**TSPAN31 – Tetraspanin-31 in Homo sapiens**

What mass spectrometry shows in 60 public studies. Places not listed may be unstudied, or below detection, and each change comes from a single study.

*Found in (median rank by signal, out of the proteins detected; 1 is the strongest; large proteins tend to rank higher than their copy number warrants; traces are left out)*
LPS141 cells [no. 780 of 6600 (1 study)]
SW1463 cells [no. 1900 of 8600 (1 study)]
urothelial cells [no. 2200 of 7500 (1 study)]
urothelial cells (Homo sapiens with BK polyomavirus) [no. 2300 of 7500 (1 study)]
blood platelets [no. 1800 of 4100 (1 study)]
synovial membrane [no. 2500 of 7000 (1 study)]
renal proximal tubular epithelial cells [no. 2800 of 7500 (1 study)]
renal proximal tubular epithelial cells (Homo sapiens with BK polyomavirus) [no. 2800 of 7500 (1 study)]
MCF7 and T47D cells [no. 2800 of 7400 (1 study)]
HT-1080 cells [no. 3500 of 8900 (1 study)]
PSN1 cells [no. 3800 of 8900 (1 study)]
aortic valve [no. 2700 of 3800 (1 study)]
MCF7 cells [no. 3600 of 6600 (3 studies, 2700 to 4100)]
mesangial cells [no. 3800 of 6800 (1 study)]
K562 cells [no. 4100 of 7700 (2 studies, 4000 to 4200)]
MIA PaCa-2 cells [no. 4400 of 8600 (1 study)]
bone marrow mesenchymal stromal cells [no. 3600 of 5800 (1 study)]
CD4+ CAR-T cells [no. 3400 of 5100 (1 study)]
N/TERT-1 keratinocytes [no. 4100 of 6900 (1 study)]
IMR-90 cells [no. 4800 of 8800 (1 study)]
K029A cells [no. 4300 of 6600 (1 study)]
mammary xenograft tumor (Homo sapiens with Mus musculus) [no. 4800 of 8100 (1 study)]
OCI-Ly1 cells [no. 4800 of 7900 (1 study)]
proximal tubular epithelial cells [no. 4400 of 6400 (1 study)]
HCT116 cells [no. 4700 of 7200 (3 studies, 3200 to 5100)]
U2OS cells [no. 4500 of 6700 (1 study)]
embryoid bodies [no. 5300 of 8900 (1 study)]
kidney tubular epithelial cells [no. 5500 of 9200 (1 study)]
cerebral organoids [no. 5100 of 7800 (1 study)]
foreskin fibroblasts [no. 5400 of 8800 (1 study)]
embryonic stem cells [no. 5500 of 8900 (1 study)]
1BR3-hTERT cells [no. 5100 of 7400 (1 study)]

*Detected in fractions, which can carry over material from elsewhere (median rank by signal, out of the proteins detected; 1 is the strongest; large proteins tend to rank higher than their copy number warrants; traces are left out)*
NGP cells, plasma membrane [no. 620 of 5500 (1 study)]
myeloma plasma cells, cell surface [no. 590 of 2000 (1 study)]
metastatic melanoma tissue, extracellular vesicles [no. 1000 of 6000 (1 study)]
SH-SY5Y cells, plasma membrane [no. 1200 of 4600 (1 study)]

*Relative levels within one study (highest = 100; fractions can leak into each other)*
MCF7 cells 100, SK-BR-3 cells 49, HCC1569 cells 42, LCC2 cells 38, down to HCC1187 cells 10
T47D cells 100, MCF7 cells 62, MDA-MB-157 cells 41, HCC1419 cells 34, down to BT-20 cells 14
A375 cells 100, SK-MEL-1 cells 33, SK-MEL-3 cells 21, G-361 cells 17, down to SH-4 cells 13
Huh7 cells 100, HuH-6 cells 99, Hep3B cells 97, SNU-182 cells 85, down to HLE cells 3
LPS141 cells 100, MCF7 cells 23, SK-MEL-2 cells 9, A431 cells 9, down to NCI-H1975 cells 6
Huh7 cells 100, Huh-6 cells 98, Hep3B cells 96, SNU-182 cells 85, down to HLE cells 3

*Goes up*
6 Gy irradiation (48 h) vs untreated, in PBRM1 knockout cells, in human 1BR3-hTERT immortalized fibroblasts: 2.5-fold (n=2)
gefitinib (48 h) vs untreated, both with control siRNA, in human A431 epidermoid carcinoma cells: 1.9-fold (n=3)
1000 U interferon-beta vs vehicle at time point 7, in primary human CD4 T cells: quantified only in 1000U t7 (n=4)
Torin vs DMSO, in cultured human cells (FamB set): 1.6-fold (n=4)
STM METTL3 inhibitor vs DMSO, in cultured human cells: 1.5-fold (n=4)
auxin-induced UPF1 depletion (24 h) vs DMSO, in human HCT116 cells with auxin-inducible degron-tagged UPF1: 2.2-fold (n=4)
vaccinia virus infection (18 h) vs mock, in human HFFF-TERT fibroblasts, cell-surface glycoprotein enrichment: 7.8-fold (n=2)
serum starvation (0.01% FBS, 1 day) vs complete medium, in proliferative early-passage human IMR90 lung fibroblasts: 1.6-fold (n=3)
day 17 of differentiation vs day 0, in human induced pluripotent stem cells differentiated into keratinocytes in culture: 2-fold (n=5)
day 4 of differentiation vs day 0 iPSCs, in human Ff-I01 iPSCs differentiated into hepatocyte-like cells in 2D culture: 2.3-fold (n=2)
day 7 of differentiation vs day 0 iPSCs, in human Ff-I01 iPSCs differentiated into hepatocyte-like cells in 2D culture: 3-fold (n=3)
day 9 of differentiation vs day 0 iPSCs, in human Ff-I01 iPSCs differentiated into hepatocyte-like cells in 2D culture: 2.4-fold (n=3)
day 11 of differentiation vs day 0 iPSCs, in human Ff-I01 iPSCs differentiated into hepatocyte-like cells in 2D culture: 2.9-fold (n=3); this study has 2 more such comparisons
chronic BRAF-inhibitor resistant vs parental, both DMSO-treated, in human K029A melanoma cells: 2.1-fold (n=3)
ATP6V1E1 knockdown vs non-targeting control, in lysosomes isolated by Lyso-IP from human K562 CRISPRi cells (total lysosomal extract): 1.3-fold (n=3)
10 nM R1881 vs ethanol vehicle, in human LNCaP cells grown in charcoal-stripped serum medium: 2.4-fold (n=3)
long-term estrogen deprivation vs parental regular medium, in human MCF7 breast cancer cells: 2-fold (n=3)
E14 (1 µM, 18 h) vs DMSO, in human MM.1S multiple myeloma cells: 1.6-fold (n=4)
RMC-7977 (168 h) vs DMSO, in human PANC-1 pancreatic cancer cells: 2-fold (n=3)
5 uM brequinar (24 h) vs DMSO, in human PaTu-8988T pancreatic cancer cells: 1.5-fold (n=3)
retinoic acid in 10% FBS for 6 days vs undifferentiated, in human SH-SY5Y neuroblastoma cells: 2.4-fold (n=3)

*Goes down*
ITM2B knockdown vs control, in migrasomes purified from human 786-O renal carcinoma cells: 2-fold (n=3)
osteogenic induction for 14 days vs growth medium (day 0), mock control cells, in human ASC/TERT1 adipose-derived mesenchymal stem cells carrying an empty vector: 1.5-fold (n=3)
EBV infection (2 days) vs uninfected, in primary B cells isolated from human peripheral blood and cultured: 1.5-fold (n=3)
EBV infection (4 days) vs uninfected, in primary B cells isolated from human peripheral blood and cultured: 2.8-fold (n=3)
EBV infection (7 days) vs uninfected, in primary B cells isolated from human peripheral blood and cultured: 2.5-fold (n=3)
EBV infection (14 days) vs uninfected, in primary B cells isolated from human peripheral blood and cultured: 1.6-fold (n=3)
colon tumour vs non-tumour mucosa, in extracellular vesicles isolated from the interstitium of human colon tissue: 1.7-fold (n=10)
CD44 siRNA knockdown vs control, in human Hs578T breast cancer cells: 1.5-fold (n=3)
passage 0 vs day 17 of differentiation, in human induced pluripotent stem cells differentiated into keratinocytes in culture: 1.5-fold (n=5)
CDS2 knockout vs control sgRNA, in human K562 leukemia cells: 1.6-fold (n=4)
imatinib-resistant ImR vs parental K562, both drug-free, in human K562 chronic myeloid leukemia cells and their imatinib-resistant derivative ImR: 1.4-fold (n=4)
squamous cell carcinoma vs adenocarcinoma, in early-stage non-small cell lung cancer tumours: 1.5-fold (n=32)
10 µM TBBPA vs DMSO (8 days), in in vitro differentiated human SGBS adipocytes: 3-fold (n=4)
10 µM TCBPA vs DMSO (8 days), in in vitro differentiated human SGBS adipocytes: 2.2-fold (n=4)
10 µM TCBPS vs DMSO (8 days), in in vitro differentiated human SGBS adipocytes: 2-fold (n=4)
CDS2 knockout vs control sgRNA, in human SK-MEL-2 melanoma cells: 1.8-fold (n=4)
SW620 vs SW480 cells, in human SW620 colorectal adenocarcinoma cells vs human SW480 colorectal adenocarcinoma cells: 1.4-fold (n=3)

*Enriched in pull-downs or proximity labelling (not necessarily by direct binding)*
EGFP-MAST1 truncation mast27 pull-down vs EGFP alone, in GFP-Trap pull-downs from human HEK293 cells overexpressing EGFP-tagged constructs: quantified only in MAST1 trunc 27 (n=3)
EGFP-MAST1 truncation mast116 pull-down vs EGFP alone, in GFP-Trap pull-downs from human HEK293 cells overexpressing EGFP-tagged constructs: quantified only in MAST1 trunc 116 (n=3)
EGFP-MAST1 truncation mast168 pull-down vs EGFP alone, in GFP-Trap pull-downs from human HEK293 cells overexpressing EGFP-tagged constructs: quantified only in MAST1 trunc 168 (n=3)
with hydroxylamine vs without hydroxylamine, in acyl-biotin exchange pull-downs from human HEK293T cells: quantified only in with hydroxylamine (n=2)

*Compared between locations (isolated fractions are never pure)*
membrane/organelle fraction vs cytosol, resting cells, in Homo sapiens CD4+ T cells: 9.3-fold higher (n=3)
HLE cells vs PH5CH hepatocytes, in Homo sapiens: 7-fold lower (n=3)
nucleus vs whole cell input, in human neural stem cells: 3.3-fold lower (n=4)
nucleus vs cytosol, in human neural stem cells: 3.4-fold lower (n=4)